Cavia porcellus Uncharacterized protein (ASRGL1)

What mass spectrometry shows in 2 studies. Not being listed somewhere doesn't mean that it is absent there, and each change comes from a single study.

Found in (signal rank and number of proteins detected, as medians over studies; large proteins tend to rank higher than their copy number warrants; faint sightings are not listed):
• choroid — rank 1200 of 6700 (1 study)
• retina — rank 1300 of 6600 (1 study)
• sclera — rank 2400 of 6100 (1 study)

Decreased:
• aortic constriction plus isoproterenol heart failure vs sham control — left ventricle free wall of guinea pig hearts — 1.5-fold (n=4)